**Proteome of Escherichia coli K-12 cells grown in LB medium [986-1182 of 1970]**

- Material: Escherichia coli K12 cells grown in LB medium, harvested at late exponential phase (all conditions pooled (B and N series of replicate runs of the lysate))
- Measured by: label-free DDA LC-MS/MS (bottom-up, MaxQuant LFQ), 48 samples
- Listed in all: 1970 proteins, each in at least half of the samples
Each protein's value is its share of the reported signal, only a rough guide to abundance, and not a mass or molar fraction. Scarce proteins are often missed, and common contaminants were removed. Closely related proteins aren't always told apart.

986. yibL Uncharacterized protein YibL; 68 ppm
987. trmA tRNA/tmRNA (uracil-C(5))-methyltransferase; 67 ppm, detected in 43 of 48
988. parC DNA topoisomerase 4 subunit A; 67 ppm, detected in 43 of 48
989. fkpB FKBP-type 16 kDa peptidyl-prolyl cis-trans isomerase; 67 ppm
990. yhfG Uncharacterized protein YhfG; 67 ppm
991. yqgE UPF0301 protein YqgE; 67 ppm
992. moaE Molybdopterin synthase catalytic subunit; 67 ppm
993. chbB PTS system N,N'-diacetylchitobiose-specific EIIB component; 67 ppm
994. cysB HTH-type transcriptional regulator CysB; 67 ppm, detected in 42 of 48
995. yaiL Uncharacterized protein YaiL; 67 ppm
996. oppF Oligopeptide transport ATP-binding protein OppF; 66 ppm, detected in 45 of 48
997. yqcA Flavodoxin YqcA; 66 ppm, detected in 45 of 48
998. rlmB 23S rRNA (guanosine-2'-O-)-methyltransferase RlmB; 66 ppm, detected in 47 of 48
999. mak Fructokinase; 66 ppm, detected in 42 of 48
1000. amyA Cytoplasmic alpha-amylase; 65 ppm, detected in 46 of 48
1001. ycgM Oxaloacetate tautomerase YcgM; 65 ppm
1002. cfa Cyclopropane-fatty-acyl-phospholipid synthase; 65 ppm, detected in 43 of 48
1003. ytfJ Uncharacterized protein YtfJ; 65 ppm
1004. gnsA Protein GnsA; 65 ppm
1005. cspD Cold shock-like protein CspD; 65 ppm
1006. fpr Flavodoxin/ferredoxin--NADP reductase; 65 ppm, detected in 43 of 48
1007. rlmE Ribosomal RNA large subunit methyltransferase E; 64 ppm
1008. gss Bifunctional glutathionylspermidine synthetase/amidase; 64 ppm, detected in 44 of 48
1009. mgtA Magnesium-transporting ATPase, P-type 1; 64 ppm, detected in 42 of 48
1010. ybjQ UPF0145 protein YbjQ; 63 ppm, detected in 47 of 48
1011. oppD Oligopeptide transport ATP-binding protein OppD; 63 ppm, detected in 44 of 48
1012. betB Betaine aldehyde dehydrogenase; 63 ppm, detected in 44 of 48
1013. galT Galactose-1-phosphate uridylyltransferase; 63 ppm
1014. sapA Probable ABC transporter periplasmic-binding protein SapA; 62 ppm
1015. rsmI Ribosomal RNA small subunit methyltransferase I; 62 ppm
1016. nagZ Beta-hexosaminidase; 62 ppm, detected in 44 of 48
1017. yaaA DNA-binding and peroxide stress resistance protein YaaA; 62 ppm, detected in 46 of 48
1018. ppsR Phosphoenolpyruvate synthase regulatory protein; 61 ppm, detected in 43 of 48
1019. allR HTH-type transcriptional repressor AllR; 61 ppm, detected in 44 of 48
1020. gudD Glucarate dehydratase; 61 ppm, detected in 43 of 48
1021. yheO Uncharacterized protein YheO; 61 ppm, detected in 43 of 48
1022. queC 7-cyano-7-deazaguanine synthase; 61 ppm, detected in 47 of 48
1023. xylF D-xylose-binding periplasmic protein; 61 ppm
1024. dapE Succinyl-diaminopimelate desuccinylase; 61 ppm, detected in 43 of 48
1025. speG Spermidine N(1)-acetyltransferase; 59 ppm
1026. evgA DNA-binding transcriptional activator EvgA; 59 ppm
1027. anmK Anhydro-N-acetylmuramic acid kinase; 59 ppm, detected in 45 of 48
1028. nagC DNA-binding transcriptional dual regulator NagC; 59 ppm, detected in 44 of 48
1029. folC Dihydrofolate synthase/folylpolyglutamate synthase; 59 ppm, detected in 42 of 48
1030. rlmM Ribosomal RNA large subunit methyltransferase M; 59 ppm, detected in 43 of 48
1031. thiL Thiamine-monophosphate kinase; 59 ppm, detected in 42 of 48
1032. bssR Biofilm regulator BssR; 59 ppm, detected in 47 of 48
1033. aroE Shikimate dehydrogenase (NADP(+)); 58 ppm, detected in 43 of 48
1034. ycbJ Uncharacterized protein YcbJ; 58 ppm, detected in 43 of 48
1035. trxC Thioredoxin 2; 58 ppm
1036. yjbQ UPF0047 protein YjbQ; 58 ppm
1037. yfgJ Uncharacterized protein YfgJ; 58 ppm
1038. aroH Phospho-2-dehydro-3-deoxyheptonate aldolase, Trp-sensitive; 58 ppm
1039. rstA Transcriptional regulatory protein RstA; 58 ppm
1040. sdaB L-serine dehydratase 2; 58 ppm, detected in 44 of 48
1041. fabY Probable acyltransferase FabY; 57 ppm, detected in 43 of 48
1042. murF UDP-N-acetylmuramoyl-tripeptide--D-alanyl-D-alanine ligase; 57 ppm, detected in 42 of 48
1043. pncC Nicotinamide-nucleotide amidohydrolase PncC; 57 ppm, detected in 44 of 48
1044. mrr Type IV methyl-directed restriction enzyme EcoKMrr; 57 ppm
1045. alsB D-allose-binding periplasmic protein; 57 ppm
1046. gcvR Glycine cleavage system transcriptional repressor; 57 ppm, detected in 47 of 48
1047. fnr Fumarate and nitrate reduction regulatory protein; 57 ppm
1048. cysE Serine acetyltransferase; 57 ppm, detected in 44 of 48
1049. yedF Putative sulfur carrier protein YedF; 56 ppm
1050. apaH Bis(5'-nucleosyl)-tetraphosphatase [symmetrical]; 56 ppm, detected in 43 of 48
1051. minC Septum site-determining protein MinC; 56 ppm
1052. dusA tRNA-dihydrouridine(20/20a) synthase; 56 ppm, detected in 44 of 48
1053. hemN Oxygen-independent coproporphyrinogen III oxidase; 56 ppm, detected in 42 of 48
1054. glaH Glutarate 2-hydroxylase; 55 ppm, detected in 43 of 48
1055. yceI Protein YceI; 55 ppm
1056. yheS Probable ATP-binding protein YheS; 55 ppm, detected in 43 of 48
1057. chaB Putative cation transport regulator ChaB; 55 ppm
1058. purL Phosphoribosylformylglycinamidine synthase; 55 ppm, detected in 46 of 48
1059. ybaA Uncharacterized protein YbaA; 55 ppm, detected in 45 of 48
1060. iaaA Isoaspartyl peptidase; 55 ppm
1061. rimP Ribosome maturation factor RimP; 54 ppm, detected in 47 of 48
1062. ubiF 3-demethoxyubiquinol 3-hydroxylase; 54 ppm, detected in 43 of 48
1063. cysM Cysteine synthase B; 54 ppm
1064. znuA High-affinity zinc uptake system protein ZnuA; 54 ppm
1065. dnaB Replicative DNA helicase DnaB; 54 ppm, detected in 45 of 48
1066. ispB Octaprenyl diphosphate synthase; 54 ppm, detected in 45 of 48
1067. acrA Multidrug efflux pump subunit AcrA; 54 ppm
1068. ycfH Uncharacterized metal-dependent hydrolase YcfH; 54 ppm, detected in 42 of 48
1069. cpdA 3',5'-cyclic adenosine monophosphate phosphodiesterase CpdA; 53 ppm, detected in 47 of 48
1070. cutA Divalent-cation tolerance protein CutA; 53 ppm, detected in 47 of 48
1071. mdoD Glucans biosynthesis protein D; 53 ppm, detected in 46 of 48
1072. prmA Ribosomal protein L11 methyltransferase; 53 ppm, detected in 42 of 48
1073. artJ ABC transporter arginine-binding protein 1; 53 ppm
1074. ispH 4-hydroxy-3-methylbut-2-enyl diphosphate reductase; 52 ppm, detected in 42 of 48
1075. glrR Transcriptional regulatory protein GlrR; 52 ppm, detected in 41 of 48
1076. tdk Thymidine kinase; 52 ppm, detected in 42 of 48
1077. alaC Glutamate-pyruvate aminotransferase AlaC; 52 ppm, detected in 45 of 48
1078. rlmJ Ribosomal RNA large subunit methyltransferase J; 52 ppm
1079. rimM Ribosome maturation factor RimM; 52 ppm
1080. pdxA 4-hydroxythreonine-4-phosphate dehydrogenase; 52 ppm, detected in 45 of 48
1081. glpT Glycerol-3-phosphate transporter; 51 ppm, detected in 45 of 48
1082. pcnB Poly(A) polymerase I; 51 ppm, detected in 44 of 48
1083. ravA Regulatory ATPase RavA; 51 ppm, detected in 42 of 48
1084. yhbW Luciferase-like monooxygenase; 51 ppm, detected in 45 of 48
1085. aroL Shikimate kinase 2; 51 ppm, detected in 44 of 48
1086. murI Glutamate racemase; 51 ppm, detected in 43 of 48
1087. relA GTP pyrophosphokinase; 51 ppm, detected in 42 of 48
1088. ydcJ 2-oxoadipate dioxygenase/decarboxylase; 51 ppm
1089. dsbG Thiol:disulfide interchange protein DsbG; 51 ppm
1090. yjjI Uncharacterized protein YjjI; 50 ppm, detected in 45 of 48
1091. yjaG Uncharacterized protein YjaG; 50 ppm, detected in 42 of 48
1092. ansA L-asparaginase 1; 50 ppm, detected in 44 of 48
1093. rfbC dTDP-4-dehydrorhamnose 3,5-epimerase; 50 ppm, detected in 42 of 48
1094. mukE Chromosome partition protein MukE; 50 ppm
1095. tmk Thymidylate kinase; 50 ppm, detected in 42 of 48
1096. ppnP Pyrimidine/purine nucleoside phosphorylase; 49 ppm, detected in 45 of 48
1097. nanK N-acetylmannosamine kinase; 49 ppm, detected in 44 of 48
1098. matP Macrodomain Ter protein; 49 ppm
1099. rsmG Ribosomal RNA small subunit methyltransferase G; 49 ppm
1100. blc Outer membrane lipoprotein Blc; 49 ppm
1101. fadR Fatty acid metabolism regulator protein; 49 ppm, detected in 47 of 48
1102. yfiH Purine nucleoside phosphorylase YfiH; 49 ppm, detected in 44 of 48
1103. yffB Protein YffB; 49 ppm, detected in 46 of 48
1104. argP HTH-type transcriptional regulator ArgP; 49 ppm, detected in 47 of 48
1105. mdtF Multidrug resistance protein MdtF; 49 ppm, detected in 33 of 48
1106. patZ Peptidyl-lysine N-acetyltransferase PatZ; 49 ppm
1107. lplA Lipoate-protein ligase A; 49 ppm, detected in 43 of 48
1108. ydgJ Uncharacterized oxidoreductase YdgJ; 49 ppm, detected in 43 of 48
1109. selB Selenocysteine-specific elongation factor; 48 ppm, detected in 45 of 48
1110. hmp Flavohemoprotein; 48 ppm
1111. csdE Sulfur acceptor protein CsdE; 48 ppm
1112. yfcD Uncharacterized Nudix hydrolase YfcD; 48 ppm, detected in 45 of 48
1113. arcB Aerobic respiration control sensor protein ArcB; 48 ppm
1114. yohF Uncharacterized oxidoreductase YohF; 48 ppm, detected in 45 of 48
1115. nrdD Anaerobic ribonucleoside-triphosphate reductase; 48 ppm, detected in 44 of 48
1116. malQ 4-alpha-glucanotransferase; 48 ppm, detected in 43 of 48
1117. rsfS Ribosomal silencing factor RsfS; 48 ppm, detected in 42 of 48
1118. mutS DNA mismatch repair protein MutS; 48 ppm, detected in 44 of 48
1119. tsr Methyl-accepting chemotaxis protein I; 48 ppm, detected in 41 of 48
1120. cra Catabolite repressor/activator; 48 ppm, detected in 43 of 48
1121. purH Bifunctional purine biosynthesis protein PurH; 48 ppm, detected in 42 of 48
1122. wecC UDP-N-acetyl-D-mannosamine dehydrogenase; 48 ppm, detected in 43 of 48
1123. ytfP Gamma-glutamylcyclotransferase family protein YtfP; 47 ppm, detected in 47 of 48
1124. nfo Endonuclease 4; 47 ppm, detected in 44 of 48
1125. rpoN RNA polymerase sigma-54 factor; 47 ppm, detected in 42 of 48
1126. erpA Iron-sulfur cluster insertion protein ErpA; 47 ppm
1127. yfgM Ancillary SecYEG translocon subunit; 47 ppm, detected in 41 of 48
1128. tesA Thioesterase 1/protease 1/lysophospholipase L1; 47 ppm
1129. tdcG L-serine dehydratase TdcG; 46 ppm, detected in 42 of 48
1130. yjiA Zinc chaperone YjiA; 46 ppm, detected in 44 of 48
1131. fimC Chaperone protein FimC; 46 ppm
1132. hypB Hydrogenase maturation factor HypB; 46 ppm
1133. lpxC UDP-3-O-acyl-N-acetylglucosamine deacetylase; 46 ppm, detected in 44 of 48
1134. ygeX Diaminopropionate ammonia-lyase; 46 ppm, detected in 42 of 48
1135. yacG DNA gyrase inhibitor YacG; 46 ppm
1136. ycgL Protein YcgL; 46 ppm
1137. rng Ribonuclease G; 46 ppm, detected in 43 of 48
1138. hscB Co-chaperone protein HscB; 45 ppm
1139. ibpB Small heat shock protein IbpB; 45 ppm
1140. ispA Farnesyl diphosphate synthase; 45 ppm, detected in 45 of 48
1141. waaF Lipopolysaccharide heptosyltransferase 2; 45 ppm, detected in 42 of 48
1142. queF NADPH-dependent 7-cyano-7-deazaguanine reductase; 45 ppm, detected in 42 of 48
1143. epd D-erythrose-4-phosphate dehydrogenase; 45 ppm, detected in 42 of 48
1144. dcrB Inner membrane lipoprotein DcrB; 45 ppm, detected in 46 of 48
1145. truB tRNA pseudouridine synthase B; 45 ppm
1146. yajG Uncharacterized lipoprotein YajG; 44 ppm
1147. zur Zinc uptake regulation protein; 44 ppm
1148. phoU Phosphate-specific transport system accessory protein PhoU; 44 ppm, detected in 46 of 48
1149. fliG Flagellar motor switch protein FliG; 44 ppm
1150. pntA NAD(P) transhydrogenase subunit alpha; 44 ppm, detected in 44 of 48
1151. nuoI NADH-quinone oxidoreductase subunit I; 44 ppm, detected in 44 of 48
1152. yigL Pyridoxal phosphate phosphatase YigL; 44 ppm, detected in 44 of 48
1153. tusA Sulfur carrier protein TusA; 44 ppm, detected in 47 of 48
1154. mtlA PTS system mannitol-specific EIICBA component; 44 ppm, detected in 45 of 48
1155. lacZ Beta-galactosidase; 44 ppm, detected in 44 of 48
1156. nadR Trifunctional NAD biosynthesis/regulator protein NadR; 44 ppm, detected in 46 of 48
1157. fsaA Fructose-6-phosphate aldolase 1; 44 ppm, detected in 44 of 48
1158. yciK Uncharacterized oxidoreductase YciK; 44 ppm, detected in 47 of 48
1159. arsC Arsenate reductase; 43 ppm
1160. aroD 3-dehydroquinate dehydratase; 43 ppm, detected in 42 of 48
1161. gpmB Probable phosphoglycerate mutase GpmB; 43 ppm, detected in 44 of 48
1162. yfcG Disulfide-bond oxidoreductase YfcG; 43 ppm, detected in 46 of 48
1163. carB Carbamoyl phosphate synthase large chain; 43 ppm, detected in 44 of 48
1164. fliM Flagellar motor switch protein FliM; 43 ppm, detected in 45 of 48
1165. otsB Trehalose-6-phosphate phosphatase; 43 ppm, detected in 46 of 48
1166. era GTPase Era; 43 ppm, detected in 44 of 48
1167. cyaY Iron-sulfur cluster assembly protein CyaY; 43 ppm
1168. lolD Lipoprotein-releasing system ATP-binding protein LolD; 43 ppm, detected in 47 of 48
1169. secD Protein translocase subunit SecD; 43 ppm, detected in 34 of 48
1170. baeR Transcriptional regulatory protein BaeR; 43 ppm, detected in 44 of 48
1171. panZ PanD regulatory factor; 42 ppm, detected in 46 of 48
1172. yacL UPF0231 protein YacL; 42 ppm, detected in 42 of 48
1173. flgE Flagellar hook protein FlgE; 42 ppm
1174. bhsA Multiple stress resistance protein BhsA; 42 ppm
1175. ilvE Branched-chain-amino-acid aminotransferase; 42 ppm, detected in 42 of 48
1176. yggU UPF0235 protein YggU; 42 ppm
1177. udk Uridine kinase; 42 ppm
1178. ilvN Acetolactate synthase isozyme 1 small subunit; 42 ppm
1179. ssnA Putative aminohydrolase SsnA; 41 ppm, detected in 42 of 48
1180. yjdJ Uncharacterized protein YjdJ; 41 ppm
1181. dkgB Methylglyoxal reductase DkgB; 41 ppm, detected in 46 of 48
1182. ydcL Uncharacterized lipoprotein YdcL; 41 ppm, detected in 46 of 48